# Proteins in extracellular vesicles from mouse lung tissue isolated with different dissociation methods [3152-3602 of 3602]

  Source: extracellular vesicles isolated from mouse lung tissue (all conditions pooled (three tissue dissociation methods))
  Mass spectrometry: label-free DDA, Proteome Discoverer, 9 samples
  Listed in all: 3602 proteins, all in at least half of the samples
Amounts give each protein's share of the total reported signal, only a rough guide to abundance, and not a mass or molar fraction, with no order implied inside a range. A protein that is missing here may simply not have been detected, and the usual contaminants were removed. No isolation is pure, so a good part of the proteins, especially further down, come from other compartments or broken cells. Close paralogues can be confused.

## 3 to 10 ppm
  Ablim1 [Q8K4G5]: usual location: cytoplasm and cytoskeleton
  Ablim3 [Q69ZX8]: usual location: cytoplasm
  Acp2 [P24638]: usual location: lysosome
  Adam15 [O88839]: usual location: endomembrane system and cell junction
  Adgrl2 [Q8JZZ7]: usual location: postsynaptic cell membrane
  Aftph [Q80WT5]: usual location: cytoplasm and perinuclear region
  Anapc4 [Q91W96]: usual location: nucleus
  Anks1a [P59672]: usual location: cytoplasm and cell projection
  Anp32b [Q9EST5]: usual location: nucleus
  Arih1 [Q9Z1K5]: usual location: cytoplasm and nucleus
  Arrb2 [Q91YI4]: usual location: cytoplasm and nucleus
  Atg16l1 [Q8C0J2]: usual location: cytoplasm and preautophagosomal structure membrane
  Atp13a3 [Q5XF89]: usual location: recycling endosome membrane and early endosome membrane
  Braf [P28028]: usual location: nucleus and cytoplasm
  Brca2 [P97929]: usual location: nucleus and cytoplasm
  Bzw2 [Q91VK1]: usual location: cytoplasm
  Cap2 [Q9CYT6]: usual location: cell membrane
  Capn7 [Q9R1S8]: usual location: nucleus
  Cars1 [Q9ER72]: usual location: cytoplasm
  Ccpg1 [Q640L3]: usual location: cytoplasmic granule membrane
  Cd2 [P08920]: usual location: cell membrane
  Cd22 [P35329]: usual location: cell membrane
  Cd37 [Q61470]: usual location: cell membrane
  Cdk9 [Q99J95]: usual location: nucleus and cytoplasm
  Cfl2 [P45591]: usual location: nucleus and cytoplasm
  Chkb [O55229]
  Chsy1 [Q6ZQ11]: usual location: Golgi and secreted
  Clasp2 [Q8BRT1]: usual location: cytoplasm and cytoskeleton
  Clec11a [O88200]: usual location: cytoplasm and secreted
  Clec14a [Q8VCP9]: usual location: membrane
  Cln3 [Q61124]: usual location: lysosome and late endosome
  Commd4 [Q9CQ02]: usual location: cytoplasm and nucleus
  Coq7 [P97478]: usual location: mitochondrion
  Creg1 [O88668]: usual location: secreted
  Csnk1g2 [Q8BVP5]: usual location: cytoplasm and cell cortex
  Cttnbp2nl [Q99LJ0]: usual location: cell projection and lamellipodium
  Cyp3a13 [Q64464]: usual location: endoplasmic reticulum and microsome membrane
  Dbr1 [Q923B1]: usual location: nucleus
  Dgkh [D3YXJ0]: usual location: cytoplasm and cell membrane
  Dnai1 [Q8C0M8]: usual location: cytoplasm and cytoskeleton
  Dock10 [Q8BZN6]: usual location: nucleus and cytoplasm
  Dsp [E9Q557]: usual location: cell junction and desmosome
  Dusp3 [Q9D7X3]: usual location: nucleus and cytoplasm
  Dync2li1 [Q8K0T2]: usual location: cytoplasm and cell projection
  Efhd2 [Q9D8Y0]: usual location: membrane raft
  Eif2b2 [Q99LD9]: usual location: cytoplasm and cytosol
  Eno3 [P21550]: usual location: cytoplasm
  Evl [P70429]: usual location: cytoplasm and cytoskeleton
  Fbxo2 [Q80UW2]: usual location: cytoplasm and microsome membrane
  Fetub [Q9QXC1]: usual location: secreted
  Flad1 [Q8R123]: usual location: cytoplasm
  Flrt3 [Q8BGT1]: usual location: cell membrane and presynaptic cell membrane
  Furin [P23188]: usual location: Golgi and cell membrane
  Fyn [P39688]: usual location: cytoplasm and nucleus
  Gabarapl2 [P60521]: usual location: cytoplasmic vesicle and autophagosome
  Gamt [O35969]: usual location: cell projection and microvillus
  Gas6 [Q61592]: usual location: secreted
  Gda [Q9R111]
  Gmpr2 [Q99L27]
  Got1 [P05201]: usual location: cytoplasm
  Grn [P28798]: usual location: secreted and lysosome
  Gsta4 [P24472]: usual location: cytoplasm
  Guk1 [Q64520]: usual location: photoreceptor inner segment and cytoplasm
  H2-Q7 [P14429]: usual location: membrane
  H2-T23 [P06339]: usual location: membrane
  Hdgf [P51859]: usual location: nucleus and cytoplasm
  Hdhd2 [Q3UGR5]
  Hebp1 [Q9R257]: usual location: cytoplasm
  Ift52 [Q62559]: usual location: cell projection and cilium
  Ift70b [Q9CY00]: usual location: cell projection and cilium
  Insrr [Q9WTL4]: usual location: membrane
  Kdelr3 [Q8R1L4]: usual location: endoplasmic reticulum and Golgi
  Kpna1 [Q60960]: usual location: cytoplasm and nucleus
  Kpna3 [O35344]: usual location: cytoplasm and nucleus
  Lactb2 [Q99KR3]: usual location: mitochondrion
  Lipa [Q9Z0M5]: usual location: lysosome
  Lrrfip1 [Q3UZ39]: usual location: nucleus and cytoplasm
  Map1lc3b [Q9CQV6]: usual location: cytoplasmic vesicle and autophagosome membrane
  Map1s [Q8C052]: usual location: nucleus and cytoplasm
  Matn4 [O89029]: usual location: secreted
  Mboat1 [Q8BH98]: usual location: endoplasmic reticulum
  Mcoln1 [Q99J21]: usual location: late endosome membrane and lysosome
  Met [P16056]: usual location: membrane
  Mtmr3 [Q8K296]: usual location: cytoplasm and cytosol
  Mtmr9 [Q9Z2D0]: usual location: cytoplasm and cell projection
  Mvb12b [Q6KAU4]: usual location: endosome and late endosome membrane
  Myo1g [Q5SUA5]: usual location: cell membrane and cell projection
  Nck1 [Q99M51]: usual location: cytoplasm and endoplasmic reticulum
  Nck2 [O55033]: usual location: cytoplasm and endoplasmic reticulum
  Ncl [P09405]: usual location: nucleus and nucleolus
  Nfic [P70255]: usual location: nucleus
  Ngly1 [Q9JI78]: usual location: cytoplasm
  Nostrin [Q6WKZ7]: usual location: cell membrane and cytoplasmic vesicle
  Nrbp1 [Q99J45]: usual location: cytoplasm and cell cortex
  Nudcd1 [Q6PIP5]: usual location: cytoplasm and nucleus
  Nudt12 [Q9DCN1]: usual location: cytoplasm and peroxisome
  Odad2 [B2RY50]: usual location: cytoplasm and cytoskeleton
  Oga [Q9EQQ9]: usual location: cytoplasm and nucleus
  Olfm4 [Q3UZZ4]: usual location: secreted and extracellular space
  Osmr [O70458]: usual location: membrane
  Pacs1 [Q8K212]: usual location: Golgi
  Pacs2 [Q3V3Q7]: usual location: endoplasmic reticulum and mitochondrion
  Pcmtd1 [P59913]: usual location: cytoplasm and membrane
  Pdcd4 [Q61823]: usual location: nucleus and cytoplasm
  Pde3a [Q9Z0X4]: usual location: membrane and cytoplasm
  Pgghg [Q8BP56]
  Pigk [Q9CXY9]: usual location: endoplasmic reticulum
  Pign [Q9R1S3]: usual location: endoplasmic reticulum
  Pik3c3 [Q6PF93]: usual location: midbody and late endosome
  Pitpnm2 [Q6ZPQ6]: usual location: endomembrane system and cytoplasm
  Plbd2 [Q3TCN2]: usual location: lysosome
  Plcl1 [Q3USB7]: usual location: cytoplasm
  Pls1 [Q3V0K9]: usual location: cytoplasm and cell projection
  Pomt1 [Q8R2R1]: usual location: endoplasmic reticulum
  Ppa2 [Q91VM9]: usual location: mitochondrion
  Ppcs [Q8VDG5]
  Ppp3cb [P48453]: usual location: cytoplasm
  Ppp4c [P97470]: usual location: cytoplasm and nucleus
  Prkab2 [Q6PAM0]
  Prkag2 [Q91WG5]
  Prkd1 [Q62101]: usual location: cytoplasm and cell membrane
  Prxl2b [Q9DB60]: usual location: cytoplasm and cytosol
  Psat1 [Q99K85]
  Psme3 [P61290]: usual location: nucleus and cytoplasm
  Ptgs2 [Q05769]: usual location: microsome membrane and endoplasmic reticulum
  Ptpa [P58389]: usual location: cytoplasm and nucleus
  Q91V76, Ester hydrolase C11orf54 homolog: usual location: nucleus and cytoplasm
  Q9CYI0, Protein Njmu-R1
  Qsox1 [Q8BND5]: usual location: Golgi and secreted
  Rab4b [Q91ZR1]: usual location: cell membrane and early endosome membrane
  Rab6b [P61294]: usual location: Golgi and endoplasmic reticulum
  Ralgapa1 [Q6GYP7]: usual location: cytoplasm and nucleus
  Rmdn2 [Q8BSE0]: usual location: membrane and cytoplasm
  Rrbp1 [Q99PL5]: usual location: endoplasmic reticulum
  Rtkn [Q8C6B2]
  Ryr1 [E9PZQ0]: usual location: sarcoplasmic reticulum membrane
  Sap18 [O55128]: usual location: nucleus and cytoplasm
  Scarf1 [Q5ND28]: usual location: membrane
  Scel [Q9EQG3]: usual location: cytoplasm and membrane
  Scrib [Q80U72]: usual location: cell membrane and cell junction
  Sdf4 [Q61112]: usual location: Golgi
  Sephs1 [Q8BH69]: usual location: cell membrane and nucleus
  Sephs2 [P97364]
  Serpina1d [Q00897]: usual location: secreted
  Sgcg [P82348]: usual location: cell membrane and sarcolemma
  Slc6a4 [Q60857]: usual location: cell membrane and endomembrane system
  Smad4 [P97471]: usual location: cytoplasm and nucleus
  Spart [Q8R1X6]: usual location: cytoplasm and midbody
  Sqor [Q9R112]: usual location: mitochondrion
  Taok2 [Q6ZQ29]: usual location: cytoplasmic vesicle membrane and cytoplasm
  Tbc1d5 [Q80XQ2]: usual location: endosome membrane and cytoplasmic vesicle
  Tbl1x [Q9QXE7]: usual location: nucleus
  Tbxas1 [P36423]: usual location: endoplasmic reticulum
  Thoc2 [B1AZI6]: usual location: nucleus and cytoplasm
  Thsd4 [Q3UTY6]: usual location: secreted and extracellular space
  Tle3 [Q08122]: usual location: nucleus
  Tmem175 [Q9CXY1]: usual location: endosome membrane and lysosome
  Tmem47 [Q9JJG6]: usual location: membrane and cell junction
  Tom1l1 [Q923U0]: usual location: Golgi and endosome membrane
  Tomm40 [Q9QYA2]: usual location: mitochondrion
  Trim65 [Q8BFW4]: usual location: cytoplasm
  Trmt6 [Q8CE96]: usual location: nucleus
  Tubb6 [Q922F4]: usual location: cytoplasm and cytoskeleton
  Tubgcp2 [Q921G8]: usual location: cytoplasm and cytoskeleton
  Ube4b [Q9ES00]: usual location: cytoplasm and nucleus
  Ubtd1 [Q91WB7]
  Uevld [Q3U1V6]
  Ufc1 [Q9CR09]
  Usp19 [Q3UJD6]: usual location: endoplasmic reticulum
  Wdr5 [P61965]: usual location: nucleus
  Wipi2 [Q80W47]: usual location: preautophagosomal structure membrane
  Zdhhc21 [Q9D270]: usual location: Golgi and cell membrane

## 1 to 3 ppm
  A1bg [Q19LI2]: usual location: secreted
  Abca7 [Q91V24]: usual location: cell membrane and Golgi
  Abhd4 [Q8VD66]
  Acot8 [P58137]: usual location: peroxisome
  Acss3 [Q14DH7]: usual location: mitochondrion
  Adamts1 [P97857]: usual location: secreted and extracellular space
  Adgrl3 [Q80TS3]: usual location: cell membrane and postsynaptic cell membrane
  Afg3l2 [Q8JZQ2]: usual location: mitochondrion
  Ago1 [Q8CJG1]: usual location: cytoplasm and p-body
  Ampd2 [Q9DBT5]
  Ankmy2 [Q3TPE9]: usual location: cell projection and cilium
  Ap1g2 [O88512]: usual location: Golgi and cytoplasmic vesicle membrane
  Arfgap2 [Q99K28]: usual location: cytoplasm and Golgi
  Arhgap29 [Q8CGF1]
  Arhgef16 [Q3U5C8]: usual location: cytoplasm
  Arl6 [O88848]: usual location: cell projection and cilium membrane
  Armc1 [Q9D7A8]: usual location: cytoplasm and mitochondrion
  As3mt [Q91WU5]: usual location: cytoplasm and cytosol
  Ascc3 [E9PZJ8]: usual location: nucleus and cytoplasm
  Atp11b [Q6DFW5]: usual location: recycling endosome membrane and early endosome
  Atp6v0a4 [Q920R6]: usual location: apical cell membrane and basolateral cell membrane
  B4galt7 [Q8R087]: usual location: Golgi
  Bmpr1a [P36895]: usual location: cell membrane and cell surface
  C1s1 [Q8CG14]: usual location: secreted and cell surface
  Cab39l [Q9DB16]
  Cacybp [Q9CXW3]: usual location: nucleus and cytoplasm
  Carnmt1 [Q80UY1]: usual location: cytoplasm and cytosol
  Cbl [P22682]: usual location: cytoplasm and cell membrane
  Cc2d1a [Q8K1A6]: usual location: cytoplasm and nucleus
  Ccnk [O88874]: usual location: nucleus
  Cd1d1 [P11609]: usual location: cell membrane and endosome membrane
  Cdc42bpa [Q3UU96]: usual location: cytoplasm and cell projection
  Cfap52 [Q5F201]: usual location: cytoplasm and cytoskeleton
  Chm [Q9QXG2]: usual location: cytoplasm and cytosol
  Ckmt1 [P30275]: usual location: mitochondrion
  Cmah [Q61419]: usual location: cytoplasm and endoplasmic reticulum
  Cnot10 [Q8BH15]: usual location: cytoplasm and nucleus
  Cnot3 [Q8K0V4]: usual location: nucleus and cytoplasm
  Commd5 [Q8R395]: usual location: nucleus and cytoplasm
  Crkl [P47941]
  Csgalnact1 [Q8BJQ9]: usual location: Golgi
  Cspg4 [Q8VHY0]: usual location: cell membrane and apical cell membrane
  Ctnnal1 [O88327]: usual location: cytoplasm and cytoskeleton
  Ctr9 [Q62018]: usual location: nucleus
  Cul7 [Q8VE73]: usual location: cytoplasm and cytoskeleton
  Cul9 [Q80TT8]: usual location: cytoplasm
  Cwc22 [Q8C5N3]: usual location: nucleus
  Ddhd1 [Q80YA3]: usual location: cytoplasm
  Ddhd2 [Q80Y98]: usual location: cytoplasm and cytosol
  Ddx41 [Q91VN6]: usual location: nucleus and cytoplasm
  Dennd6a [Q8BH65]: usual location: recycling endosome and cytoplasm
  Dgke [Q9R1C6]: usual location: membrane and cytoplasm
  Dipk1a [Q9D6I7]: usual location: endoplasmic reticulum
  Dock11 [A2AF47]
  Drg1 [P32233]: usual location: nucleus and cytoplasm
  Eif2ak2 [Q03963]: usual location: cytoplasm and nucleus
  Emilin1 [Q99K41]: usual location: secreted and extracellular space
  Eml3 [Q8VC03]: usual location: cytoplasm and cytoskeleton
  Enoph1 [Q8BGB7]: usual location: cytoplasm and nucleus
  Ephb4 [P54761]: usual location: cell membrane
  Erbb2 [P70424]: usual location: cell membrane and cell projection
  Ero1b [Q8R2E9]: usual location: endoplasmic reticulum
  Exoc6 [Q8R313]: usual location: cytoplasm and perinuclear region
  Ext1 [P97464]: usual location: Golgi and endoplasmic reticulum
  Fam120b [Q6RI63]: usual location: nucleus
  Fbln2 [P37889]: usual location: secreted and extracellular space
  Fbxo3 [Q9DC63]: usual location: nucleus
  Foxp1 [P58462]: usual location: nucleus
  Gale [Q8R059]
  Galnt7 [Q80VA0]: usual location: Golgi
  Ggt7 [Q99JP7]: usual location: membrane
  Ggta1 [P23336]: usual location: Golgi
  Gls [D3Z7P3]: usual location: mitochondrion and cytoplasm
  Gm2a [Q60648]: usual location: lysosome
  Gnptab [Q69ZN6]: usual location: Golgi
  Golga5 [Q9QYE6]: usual location: Golgi
  Gsr [P47791]: usual location: mitochondrion and cytoplasm
  Gtf3c4 [Q8BMQ2]: usual location: nucleus
  Hagh [Q99KB8]: usual location: mitochondrion and cytoplasm
  Hbs1l [Q69ZS7]: usual location: cytoplasm
  Hdac6 [Q9Z2V5]: usual location: cytoplasm and cytoskeleton
  Hmgb2 [P30681]: usual location: nucleus and chromosome
  Hmox2 [O70252]: usual location: microsome membrane and endoplasmic reticulum
  Hspa14 [Q99M31]: usual location: cytoplasm and cytosol
  Htra1 [Q9R118]: usual location: cell membrane and secreted
  Idua [P48441]: usual location: lysosome
  Ifih1 [Q8R5F7]: usual location: cytoplasm and nucleus
  Ifit3 [Q64345]: usual location: cytoplasm and mitochondrion
  Igfbp2 [P47877]: usual location: secreted
  Il10rb [Q61190]: usual location: membrane
  Ints11 [Q9CWS4]: usual location: nucleus and cytoplasm
  Ipo8 [Q7TMY7]: usual location: cytoplasm and nucleus
  Irak3 [Q8K4B2]: usual location: cytoplasm and nucleus
  Itgb7 [P26011]: usual location: cell membrane
  Itih2 [Q61703]: usual location: secreted
  Itprip [Q3TNL8]: usual location: cell membrane and nucleus
  Kctd21 [Q3URF8]
  Kctd8 [Q50H33]: usual location: presynaptic cell membrane and postsynaptic cell membrane
  Kif21a [Q9QXL2]: usual location: cytoplasm and cytoskeleton
  Kif2a [P28740]: usual location: cytoplasm and cytoskeleton
  Kifap3 [P70188]
  Klhl11 [Q8CE33]
  Ldlrap1 [Q8C142]: usual location: cytoplasm
  Lgmn [O89017]: usual location: lysosome
  Lima1 [Q9ERG0]: usual location: cytoplasm and cell junction
  Limk1 [P53668]: usual location: cytoplasm and nucleus
  Lrch3 [Q8BVU0]: usual location: cytoplasm
  Lrsam1 [Q80ZI6]: usual location: cytoplasm
  Ltn1 [Q6A009]: usual location: cytoplasm and cytosol
  Man2b2 [O54782]: usual location: secreted
  Map4k5 [Q8BPM2]: usual location: cytoplasm
  Mcat [Q8R3F5]: usual location: mitochondrion
  Mcm4 [P49717]: usual location: nucleus and chromosome
  Med30 [Q9CQI9]: usual location: nucleus
  Minpp1 [Q9Z2L6]: usual location: endoplasmic reticulum and secreted
  Mocs3 [A2BDX3]: usual location: cytoplasm and cytosol
  Mtmr1 [Q9Z2C4]: usual location: cell membrane and cytoplasm
  Mtmr12 [Q80TA6]: usual location: cytoplasm and sarcoplasmic reticulum
  Mtnd5 [P03921]: usual location: mitochondrion
  Mtx1 [P47802]: usual location: mitochondrion
  Mycbp2 [Q7TPH6]: usual location: nucleus and cell projection
  Myd88 [P22366]: usual location: cytoplasm and nucleus
  Nckipsd [Q9ESJ4]: usual location: nucleus
  Ndufa11 [Q9D8B4]: usual location: mitochondrion
  Nfkbia [Q9Z1E3]: usual location: cytoplasm and nucleus
  Nme5 [Q99MH5]: usual location: cell projection and cilium
  Nmi [O35309]: usual location: cytoplasm and nucleus
  Notch3 [Q61982]: usual location: cell membrane and nucleus
  Nsfl1c [Q9CZ44]: usual location: nucleus and Golgi
  Nudt10 [P0C027]: usual location: cytoplasm
  Numa1 [E9Q7G0]: usual location: nucleus and nucleoplasm
  Nup155 [Q99P88]: usual location: nucleus and nuclear pore complex
  Nup37 [Q9CWU9]: usual location: chromosome and centromere
  Oasl2 [Q9Z2F2]
  Osbpl8 [B9EJ86]: usual location: endoplasmic reticulum and nucleus
  Otud4 [B2RRE7]: usual location: cytoplasm and nucleus
  P3h3 [Q8CG70]: usual location: endoplasmic reticulum
  Parp1 [P11103]: usual location: chromosome and nucleus
  Pbdc1 [Q9D0B6]
  Pcif1 [P59114]: usual location: nucleus
  Pde12 [Q3TIU4]: usual location: mitochondrion
  Pde4d [Q01063]: usual location: cytoplasm and membrane
  Pdp1 [Q3UV70]: usual location: mitochondrion
  Pdpk1 [Q9Z2A0]: usual location: cytoplasm and nucleus
  Pglyrp1 [O88593]: usual location: cytoplasm and secreted
  Pikfyve [Q9Z1T6]: usual location: endosome membrane and early endosome membrane
  Pitpnm1 [O35954]: usual location: cytoplasm and Golgi
  Plekha1 [Q8BUL6]: usual location: cytoplasm and cell membrane
  Plrg1 [Q922V4]: usual location: nucleus
  Pof1b [Q8K4L4]: usual location: cell junction and tight junction
  Ppfibp2 [O35711]
  Ppm1g [Q61074]: usual location: nucleus and membrane
  Ppm1l [Q8BHN0]: usual location: membrane
  Ppp2r2d [Q925E7]: usual location: cytoplasm
  Prex1 [Q69ZK0]: usual location: cytoplasm and cytosol
  Prkce [P16054]: usual location: cytoplasm and cytoskeleton
  Psmd10 [Q9Z2X2]: usual location: cytoplasm and nucleus
  Ptma [P26350]: usual location: nucleus
  Ptprd [Q64487]: usual location: membrane
  Puf60 [Q3UEB3]: usual location: nucleus
  Rab2b [P59279]: usual location: cell membrane and endoplasmic reticulum
  Rab32 [Q9CZE3]: usual location: mitochondrion and cytoplasmic vesicle
  Rab4a [P56371]: usual location: membrane and cytoplasm
  Rabep1 [O35551]: usual location: cytoplasm and early endosome
  Rac3 [P60764]: usual location: cytoplasm and endomembrane system
  Rapgef3 [Q8VCC8]: usual location: cytoplasm and membrane
  Rbm12 [Q8R4X3]: usual location: nucleus
  Rictor [Q6QI06]: usual location: cell membrane and endoplasmic reticulum
  Rin2 [Q9D684]: usual location: cytoplasm
  Riox2 [Q8CD15]: usual location: nucleus and nucleolus
  Rpp30 [O88796]: usual location: nucleus and nucleolus
  Rps24 [P62849]: usual location: cytoplasm and nucleus
  Rrp9 [Q91WM3]: usual location: nucleus and nucleolus
  Sarg [Q8BI29]: usual location: cytoplasm
  Sat2 [Q6P8J2]: usual location: cytoplasm
  Scap [Q6GQT6]: usual location: endoplasmic reticulum and Golgi
  Scfd2 [Q8BTY8]
  Sec22b [O08547]: usual location: endoplasmic reticulum and Golgi
  Selenom [Q8VHC3]: usual location: cytoplasm and perinuclear region
  Septin6 [Q9R1T4]: usual location: cytoplasm and cytoskeleton
  Serhl [Q9EPB5]: usual location: cytoplasm and perinuclear region
  Sestd1 [Q80UK0]
  Sgms1 [Q8VCQ6]: usual location: Golgi
  Sh3glb2 [Q8R3V5]: usual location: cytoplasm
  Shank3 [Q4ACU6]: usual location: cytoplasm and synapse
  Sigirr [Q9JLZ8]: usual location: membrane
  Sirt5 [Q8K2C6]: usual location: mitochondrion and cytoplasm
  Skt [A2AQ25]: usual location: cytoplasm and cytoskeleton
  Slc16a3 [P57787]: usual location: cell membrane and basolateral cell membrane
  Slc27a3 [O88561]: usual location: mitochondrion
  Smarca2 [Q6DIC0]: usual location: nucleus
  Smg8 [Q8VE18]
  Spag17 [Q5S003]: usual location: cytoplasm and cytoskeleton
  Sphk2 [Q9JIA7]: usual location: lysosome and cytoplasm
  Srp68 [Q8BMA6]: usual location: cytoplasm and nucleus
  Ssrp1 [Q08943]: usual location: nucleus and chromosome
  Stard5 [Q9EPQ7]
  Stk16 [O88697]: usual location: cytoplasm and perinuclear region
  Stx5 [Q8K1E0]: usual location: endoplasmic reticulum and Golgi
  Suox [Q8R086]: usual location: mitochondrion
  Synj2bp [Q9D6K5]: usual location: mitochondrion and cytoplasm
  Tax1bp1 [Q3UKC1]: usual location: cytoplasm and mitochondrion
  Tbc1d1 [Q60949]: usual location: nucleus
  Tbc1d24 [Q3UUG6]: usual location: cell membrane and cytoplasm
  Tcea1 [P10711]: usual location: nucleus
  Thada [A8C756]
  Thnsl1 [Q8BH55]
  Thnsl2 [Q80W22]
  Thop1 [Q8C1A5]: usual location: cytoplasm
  Tlcd4 [Q8CGF5]: usual location: membrane
  Tnik [P83510]: usual location: nucleus and cytoplasm
  Tpk1 [Q9R0M5]
  Traf1 [P39428]: usual location: cytoplasm
  Trip12 [G5E870]: usual location: nucleus and nucleoplasm
  Trmt61a [Q80XC2]: usual location: nucleus
  Tspan11 [Q9D1D1]: usual location: membrane
  Ttc17 [E9PVB5]: usual location: cytoplasm and cell membrane
  Ttc27 [Q8CD92]
  Ttc39b [Q8BYY4]
  Ttc7a [Q8BGB2]: usual location: cytoplasm and cell membrane
  Ubp1 [Q811S7]: usual location: nucleus
  Ubr5 [Q80TP3]: usual location: nucleus and cytoplasm
  Uchl5 [Q9WUP7]: usual location: cytoplasm and nucleus
  Upf2 [A2AT37]: usual location: cytoplasm and perinuclear region
  Vav2 [Q60992]
  Vill [Q91YD6]
  Vps13a [Q5H8C4]: usual location: mitochondrion and endoplasmic reticulum
  Wdfy2 [Q8BUB4]: usual location: endosome and early endosome
  Xpr1 [Q9Z0U0]: usual location: cell membrane
  Zbtb7a [O88939]: usual location: nucleus
  Zfpl1 [Q9DB43]: usual location: Golgi
  Znfx1 [Q8R151]: usual location: mitochondrion and cytoplasm
  Zswim8 [Q3UHH1]: usual location: cytoplasm and cytosol

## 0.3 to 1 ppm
  Ankrd28 [Q505D1]: usual location: nucleus and nucleoplasm
  Ap4b1 [Q9WV76]: usual location: Golgi
  Atg2b [Q80XK6]: usual location: preautophagosomal structure membrane and lipid droplet
  B3glct [Q8BHT6]: usual location: endoplasmic reticulum
  Bola2 [Q8BGS2]: usual location: cytoplasm and nucleus
  Cfb [P04186]: usual location: secreted and cell surface
  Crot [Q9DC50]: usual location: peroxisome
  Crppa [Q5RJG7]: usual location: cytoplasm and cytosol
  Cyfip2 [Q5SQX6]: usual location: cytoplasm and nucleus
  Dop1a [Q8BL99]: usual location: Golgi
  Ehhadh [Q9DBM2]: usual location: peroxisome
  Ephb2 [P54763]: usual location: cell membrane and cell projection
  Ferry3 [Q91YN0]: usual location: cytoplasm and early endosome
  Flt1 [P35969]: usual location: cell membrane and endosome
  Iglc2 [P01844]
  Ilf3 [Q9Z1X4]: usual location: nucleus and nucleolus
  Kif1c [O35071]: usual location: cytoplasm and cytoskeleton
  Lrrk1 [Q3UHC2]: usual location: cytoplasm and cell membrane
  Ly75 [Q60767]: usual location: membrane
  Mast2 [Q60592]: usual location: membrane and cytoplasm
  Mlkl [Q9D2Y4]: usual location: cytoplasm and cell membrane
  Myo1f [P70248]
  Ncam1 [P13595]: usual location: cell membrane
  Nle1 [Q8VEJ4]: usual location: nucleus and nucleolus
  Pds5a [Q6A026]: usual location: nucleus
  Phlpp2 [Q8BXA7]: usual location: cytoplasm and membrane
  Pin1 [Q9QUR7]: usual location: nucleus and cytoplasm
  Plxna2 [P70207]: usual location: cell membrane
  Ppip5k2 [Q6ZQB6]: usual location: cytoplasm and cytosol
  Ranbp6 [Q8BIV3]: usual location: cytoplasm and nucleus
  Shpk [Q9D5J6]: usual location: cytoplasm
  Slc22a15 [Q504N2]: usual location: cell membrane
  Slc4a2 [P13808]: usual location: apical cell membrane and basolateral cell membrane
  Slc9a7 [Q8BLV3]: usual location: Golgi and recycling endosome membrane
  Smurf2 [A2A5Z6]: usual location: nucleus and cytoplasm
  Synm [Q70IV5]: usual location: cytoplasm and cytoskeleton
  Tbc1d22a [Q8R5A6]
  Tial1 [P70318]: usual location: nucleus and cytoplasm
  Tyk2 [Q9R117]
  Wdfy3 [Q6VNB8]: usual location: nucleus and cytoplasm
  Wdr47 [Q8CGF6]: usual location: cytoplasm and cytoskeleton
  Yy1 [Q00899]: usual location: nucleus and cytoplasm
  Zfyve16 [Q80U44]: usual location: cytoplasm and early endosome membrane

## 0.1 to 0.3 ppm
  Dapk1 [Q80YE7]
  Hmcn1 [D3YXG0]: usual location: secreted and extracellular space
  Map3k4 [O08648]: usual location: cytoplasm and perinuclear region